== Hex2Cer 18:1;O2/22:1 ==

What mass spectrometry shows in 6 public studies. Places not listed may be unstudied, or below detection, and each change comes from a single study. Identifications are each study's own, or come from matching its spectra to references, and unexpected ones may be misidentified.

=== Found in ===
* liver (Mus musculus)  3 studies
* A375 cells (Homo sapiens)  1 study
* hippocampus (Homo sapiens)  1 study
* MIA PaCa-2 cells (Homo sapiens)  1 study